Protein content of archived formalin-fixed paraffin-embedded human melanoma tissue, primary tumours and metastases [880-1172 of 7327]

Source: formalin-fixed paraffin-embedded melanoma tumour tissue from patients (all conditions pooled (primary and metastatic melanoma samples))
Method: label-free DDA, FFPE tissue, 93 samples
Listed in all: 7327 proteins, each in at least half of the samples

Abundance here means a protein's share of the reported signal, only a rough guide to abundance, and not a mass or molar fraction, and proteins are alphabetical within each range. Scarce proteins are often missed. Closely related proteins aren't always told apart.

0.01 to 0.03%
gene	description
ABCB6	ATP-binding cassette sub-family B member 6
ABCE1	ATP-binding cassette sub-family E member 1
ABHD11	sn-1-specific diacylglycerol lipase ABHD11
ACACA	Acetyl-CoA carboxylase 1
ACOT2	Acyl-coenzyme A thioesterase 2, mitochondrial
ACOT7	Cytosolic acyl coenzyme A thioester hydrolase
ADSS2	Adenylosuccinate synthetase isozyme 2
AEBP1	Adipocyte enhancer-binding protein 1
AGRN	Agrin
AK3	GTP:AMP phosphotransferase AK3, mitochondrial
AKR1C2	Aldo-keto reductase family 1 member C2
AKR7A2	Aflatoxin B1 aldehyde reductase member 2
ALDH1A3	Retinaldehyde dehydrogenase 3
ALDH3A2	Aldehyde dehydrogenase family 3 member A2
ALDH4A1	Delta-1-pyrroline-5-carboxylate dehydrogenase, mitochondrial
ANP32B	Acidic leucine-rich nuclear phosphoprotein 32 family member B
ANXA8L1	Annexin A8-like protein 1
AP1B1	AP-1 complex subunit beta-1
AP1M1	AP-1 complex subunit mu-1
AP2A2	AP-2 complex subunit alpha-2
API5	Apoptosis inhibitor 5
APOD	Apolipoprotein D
ARCN1	Coatomer subunit delta
ARF4	ADP-ribosylation factor 4
ARHGAP45	Rho GTPase-activating protein 45
ARL8B	ADP-ribosylation factor-like protein 8B
ARPC3	Actin-related protein 2/3 complex subunit 3
ASPH	Aspartyl/asparaginyl beta-hydroxylase
ASPN	Asporin
ASS1	Argininosuccinate synthase
ATL3	Atlastin-3
ATP2B4	Plasma membrane calcium-transporting ATPase 4
ATP5PO	ATP synthase peripheral stalk subunit OSCP, mitochondrial
BPNT1	3'(2'),5'-bisphosphate nucleotidase 1
BZW1	eIF5-mimic protein 2
C1QB	Complement C1q subcomponent subunit B
C1R	Complement C1r subcomponent
C21orf33	Glutamine amidotransferase-like class 1 domain-containing protein 3B, mitochondrial
C7	Complement component C7
C9	Complement component C9
CA2	Carbonic anhydrase 2
CASP1	Caspase-1
CAV1	Caveolin-1
CD44	CD44 antigen
CHCHD3	MICOS complex subunit MIC19
CLCC1	Chloride channel CLIC-like protein 1
CLIP1	CAP-Gly domain-containing linker protein 1
CNOT1	CCR4-NOT transcription complex subunit 1
COL18A1	Collagen alpha-1(XVIII) chain
COL4A2	Collagen alpha-2(IV) chain
COL5A2	Collagen alpha-2(V) chain
COL6A6	Collagen alpha-6(VI) chain
COX5B	Cytochrome c oxidase subunit 5B, mitochondrial
COX6C	Cytochrome c oxidase subunit 6C
CPNE3	Copine-3
CSDE1	Cold shock domain-containing protein E1
CSK	Tyrosine-protein kinase CSK
CSRP1	Cysteine and glycine-rich protein 1
CYCS	Cytochrome c
DBNL	Drebrin-like protein
DCTN2	Dynactin subunit 2
DDI2	Protein DDI1 homolog 2
DDX23	Probable ATP-dependent RNA helicase DDX23
DDX24	ATP-dependent RNA helicase DDX24
DEK	Protein DEK
DHX30	ATP-dependent RNA helicase DHX30
DIAPH1	Protein diaphanous homolog 1
DLAT	Dihydrolipoyllysine-residue acetyltransferase component of pyruvate dehydrogenase complex, mitochondrial
DNAJA1	DnaJ homolog subfamily A member 1
DSC1	Desmocollin-1
DST	Dystonin
EHD4	EH domain-containing protein 4
EIF2D	Eukaryotic translation initiation factor 2D
EIF2S1	Eukaryotic translation initiation factor 2 subunit 1
EIF3E	Eukaryotic translation initiation factor 3 subunit E
EIF4B	Eukaryotic translation initiation factor 4B
EIF4G2	Eukaryotic translation initiation factor 4 gamma 2
EIF4H	Eukaryotic translation initiation factor 4H
EMC1	ER membrane protein complex subunit 1
EML2	Echinoderm microtubule-associated protein-like 2
ERO1A	ERO1-like protein alpha
FAM50A	Protein FAM50A
FARSA	Phenylalanine--tRNA ligase alpha subunit
FARSB	Phenylalanine--tRNA ligase beta subunit
FBL	rRNA 2'-O-methyltransferase fibrillarin
FBLN1	Fibulin-1
FERMT2	Fermitin family homolog 2
FHL1	Four and a half LIM domains protein 1
FKBP10	Peptidyl-prolyl cis-trans isomerase FKBP10
FKBP5	Peptidyl-prolyl cis-trans isomerase FKBP5
FLII	Protein flightless-1 homolog
FLOT2	Flotillin-2
FXR1	RNA-binding protein FXR1
G3BP1	Ras GTPase-activating protein-binding protein 1
GALK1	Galactokinase
GAPVD1	GTPase-activating protein and VPS9 domain-containing protein 1
GBA1	Lysosomal acid glucosylceramidase
GBE1	1,4-alpha-glucan-branching enzyme
GFM1	Elongation factor G, mitochondrial
GGCT	Gamma-glutamylcyclotransferase
GIMAP1	GTPase IMAP family member 1
GLG1	Golgi apparatus protein 1
GLOD4	Glyoxalase domain-containing protein 4
GMPS	GMP synthase [glutamine-hydrolyzing]
GOT1	Aspartate aminotransferase, cytoplasmic
GPNMB	Transmembrane glycoprotein NMB
GRHPR	Glyoxylate reductase/hydroxypyruvate reductase
GSPT1	Eukaryotic peptide chain release factor GTP-binding subunit ERF3A
GSTK1	Glutathione S-transferase kappa 1
HCFC1	Host cell factor 1
HEXA	Beta-hexosaminidase subunit alpha
HIBCH	3-hydroxyisobutyryl-CoA hydrolase, mitochondrial
HRG	Histidine-rich glycoprotein
HSPA2	Heat shock-related 70 kDa protein 2
HTT	Huntingtin
IDE	Insulin-degrading enzyme
IDH3A	Isocitrate dehydrogenase [NAD] subunit alpha, mitochondrial
IGHG4	Immunoglobulin heavy constant gamma 4
IGHV4-38-2	Immunoglobulin heavy variable 4-38-2
IGKV3-20	Immunoglobulin kappa variable 3-20
IMPDH2	Inosine-5'-monophosphate dehydrogenase 2
IPO7	Importin-7
ITGAL	Integrin alpha-L
ITGAM	Integrin alpha-M
ITGAX	Integrin alpha-X
IWS1	Protein IWS1 homolog
KHDRBS1	KH domain-containing, RNA-binding, signal transduction-associated protein 1
KIN	DNA/RNA-binding protein KIN17
KRT3	Keratin, type II cytoskeletal 3
KRT4	Keratin, type II cytoskeletal 4
KRT71	Keratin, type II cytoskeletal 71
KRT85	Keratin, type II cuticular Hb5
LAMA3	Laminin subunit alpha-3
LARP1	La-related protein 1
LDHC	L-lactate dehydrogenase C chain
LMAN1	Protein ERGIC-53
LMAN2	Vesicular integral-membrane protein VIP36
LRBA	Lipopolysaccharide-responsive and beige-like anchor protein
LSS	Lanosterol synthase
LYZ	Lysozyme C
MAGED2	Melanoma-associated antigen D2
MAPRE1	Microtubule-associated protein RP/EB family member 1
MCM3	DNA replication licensing factor MCM3
MCM4	DNA replication licensing factor MCM4
MCM5	DNA replication licensing factor MCM5
MEN1	Menin
MFAP4	Microfibril-associated glycoprotein 4
MICAL1	[F-actin]-monooxygenase MICAL1
MSH2	DNA mismatch repair protein Msh2
MT-CO2	Cytochrome c oxidase subunit 2
MTDH	Protein LYRIC
MTOR	Serine/threonine-protein kinase mTOR
MTX1	Metaxin-1
MYBBP1A	Myb-binding protein 1A
MYO1F	Unconventional myosin-If
MYO1G	Unconventional myosin-Ig
NARS1	Asparagine--tRNA ligase, cytoplasmic
NCF2	Neutrophil cytosol factor 2
NDUFS3	NADH dehydrogenase [ubiquinone] iron-sulfur protein 3, mitochondrial
NFKB1	Nuclear factor NF-kappa-B p105 subunit
NHERF1	Na(+)/H(+) exchange regulatory cofactor NHE-RF1
NID2	Nidogen-2
NLRP2	NACHT, LRR and PYD domains-containing protein 2
NOP58	Nucleolar protein 58
NSUN2	RNA cytosine C(5)-methyltransferase NSUN2
NUP205	Nuclear pore complex protein Nup205
NUP214	Nuclear pore complex protein Nup214
OLFML3	Olfactomedin-like protein 3
OTUB1	Ubiquitin thioesterase OTUB1
OXSR1	Serine/threonine-protein kinase OSR1
PACSIN2	Protein kinase C and casein kinase substrate in neurons protein 2
PALM2AKAP2	PALM2-AKAP2 fusion protein
PARP9	Protein mono-ADP-ribosyltransferase PARP9
PBXIP1	Pre-B-cell leukemia transcription factor-interacting protein 1
PDPR	Pyruvate dehydrogenase phosphatase regulatory subunit, mitochondrial
PEPD	Xaa-Pro dipeptidase
PFAS	Phosphoribosylformylglycinamidine synthase
PFKM	ATP-dependent 6-phosphofructokinase, muscle type
PGM5	Phosphoglucomutase-like protein 5
PICALM	Phosphatidylinositol-binding clathrin assembly protein
PIGT	GPI-anchor transamidase component PIGT
PKP3	Plakophilin-3
PLD3	5'-3' exonuclease PLD3
PLOD1	Procollagen-lysine,2-oxoglutarate 5-dioxygenase 1
PLTP	Phospholipid transfer protein
PNN	Pinin
POLR2B	DNA-directed RNA polymerase II subunit RPB2
POR	NADPH--cytochrome P450 reductase
PPP1CA	Serine/threonine-protein phosphatase PP1-alpha catalytic subunit
PPP2CA	Serine/threonine-protein phosphatase 2A catalytic subunit alpha isoform
PRDX4	Peroxiredoxin-4
PRKACB	cAMP-dependent protein kinase catalytic subunit beta
PRKCD	Protein kinase C delta type
PRPF19	Pre-mRNA-processing factor 19
PRPF31	U4/U6 small nuclear ribonucleoprotein Prp31
PRPS1	Ribose-phosphate pyrophosphokinase 1
PSMA4	Proteasome subunit alpha type-4
PSMA6	Proteasome subunit alpha type-6
PSMB1	Proteasome subunit beta type-1
PSMB2	Proteasome subunit beta type-2
PSMC3	26S proteasome regulatory subunit 6A
PSMC5	26S proteasome regulatory subunit 8
PSMC6	26S proteasome regulatory subunit 10B
PSMD6	26S proteasome non-ATPase regulatory subunit 6
PSMD8	26S proteasome non-ATPase regulatory subunit 8
PTPN11	Tyrosine-protein phosphatase non-receptor type 11
PTPN23	Tyrosine-protein phosphatase non-receptor type 23
RAB14	Ras-related protein Rab-14
RAB2A	Ras-related protein Rab-2A
RAB3GAP2	Rab3 GTPase-activating protein non-catalytic subunit
RAB5C	Ras-related protein Rab-5C
RAB6A	Ras-related protein Rab-6A
RANBP1	Ran-specific GTPase-activating protein
RASAL3	RAS protein activator like-3
RBP4	Retinol-binding protein 4
RDH14	Retinol dehydrogenase 14
RENBP	N-acylglucosamine 2-epimerase
RNPEP	Aminopeptidase B
RO60	RNA-binding protein RO60
ROCK2	Rho-associated protein kinase 2
RPL18A	Large ribosomal subunit protein eL20
RPL19	Large ribosomal subunit protein eL19
RPL22	Large ribosomal subunit protein eL22
RPL24	Large ribosomal subunit protein eL24
RPL30	Large ribosomal subunit protein eL30
RPL31	Large ribosomal subunit protein eL31
RPL34	Large ribosomal subunit protein eL34
RPL35	Large ribosomal subunit protein uL29
RPL35A	Large ribosomal subunit protein eL33
RPL9	Large ribosomal subunit protein uL6
RPS17	Small ribosomal subunit protein eS17
RPS23	Small ribosomal subunit protein uS12
RPS26	Small ribosomal subunit protein eS26
RPS6KA3	Ribosomal protein S6 kinase alpha-3
RUVBL1	RuvB-like 1
SACM1L	Phosphatidylinositol-3-phosphatase SAC1
SBNO1	Protein strawberry notch homolog 1
SCARB2	Lysosome membrane protein 2
SCLY	Selenocysteine lyase
SDHB	Succinate dehydrogenase [ubiquinone] iron-sulfur subunit, mitochondrial
SEC23A	Protein transport protein Sec23A
SERPINB5	Serpin B5
SERPINB9	Serpin B9
SF3A1	Splicing factor 3A subunit 1
SH3BP1	SH3 domain-binding protein 1
SH3GLB1	Endophilin-B1
SKIC2	Superkiller complex protein 2
SLC3A2	Amino acid transporter heavy chain SLC3A2
SMARCA5	SWI/SNF-related matrix-associated actin-dependent regulator of chromatin subfamily A member 5
SNRNP70	U1 small nuclear ribonucleoprotein 70 kDa
SNRPD2	Small nuclear ribonucleoprotein Sm D2
SNX1	Sorting nexin-1
SNX2	Sorting nexin-2
SNX6	Sorting nexin-6
SON	Protein SON
SRRT	Serrate RNA effector molecule homolog
ST13	Hsc70-interacting protein
STAT3	Signal transducer and activator of transcription 3
STK36	Serine/threonine-protein kinase 36
STK4	Serine/threonine-protein kinase 4
STOM	Stomatin
STX7	Syntaxin-7
SUB1	Activated RNA polymerase II transcriptional coactivator p15
SUCLA2	Succinate--CoA ligase [ADP-forming] subunit beta, mitochondrial
SUN1	SUN domain-containing protein 1
SYNE1	Nesprin-1
TBCD	Tubulin-specific chaperone D
TES	Testin
TFG	Protein TFG
THOP1	Thimet oligopeptidase
TMEM43	Transmembrane protein 43
TMSB4X	Thymosin beta-4
TOMM70	Mitochondrial import receptor subunit TOM70
TOP2B	DNA topoisomerase 2-beta
TPD52L2	Tumor protein D54
TPT1	Translationally-controlled tumor protein
TRAPPC13	Trafficking protein particle complex subunit 13
TSPO	Translocator protein
TTN	Titin
TUBA4A	Tubulin alpha-4A chain
TWF1	Twinfilin-1
TWF2	Twinfilin-2
UBA6	Ubiquitin-like modifier-activating enzyme 6
UBE2V1	Ubiquitin-conjugating enzyme E2 variant 1
UFL1	E3 UFM1-protein ligase 1
UNC45A	Protein unc-45 homolog A
UQCRQ	Cytochrome b-c1 complex subunit 8
VAC14	Protein VAC14 homolog
VAPA	Vesicle-associated membrane protein-associated protein A
VPS33A	Vacuolar protein sorting-associated protein 33A
WDR11	WD repeat-containing protein 11
WDR91	WD repeat-containing protein 91
XPO7	Exportin-7